## Emx2 RIME pull-downs from mouse embryonic cortex: Emx2 knock-in versus wild-type

Emx2 is a homeobox transcription factor expressed in a caudomedial-high to rostrolateral-low gradient in progenitors of the developing mouse dorsal telencephalon, where it helps pattern the cortex. RIME (rapid immunoprecipitation mass spectrometry of endogenous proteins) crosslinks chromatin-bound complexes in the tissue and then immunoprecipitates a bait protein to identify its partners. Here embryonic cortex carrying an engineered Emx2 knock-in allele was compared with wild-type cortex processed the same way, so proteins that are specific to the Emx2 complex should be enriched on the knock-in side.

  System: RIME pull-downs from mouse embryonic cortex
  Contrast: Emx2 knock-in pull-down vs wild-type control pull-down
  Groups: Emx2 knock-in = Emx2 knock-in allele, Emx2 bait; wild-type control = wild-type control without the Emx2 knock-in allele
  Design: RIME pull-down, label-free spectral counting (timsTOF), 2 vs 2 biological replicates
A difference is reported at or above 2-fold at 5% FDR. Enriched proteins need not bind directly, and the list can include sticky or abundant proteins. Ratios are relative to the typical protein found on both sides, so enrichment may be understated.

Of 1161 proteins compared, 1 was enriched.

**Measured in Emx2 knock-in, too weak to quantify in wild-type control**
symbol	accession	name	replicates_detected
Emx2	Q04744	Homeobox protein EMX2	2/2

Emx2 itself, the bait, stands out: it was much higher in knock-in pull-downs than in wild-type controls, where it appeared at a low level in one replicate. Co-purifying partners did not pass the test here, so weaker or less stable interactors of Emx2 cannot be judged from this comparison.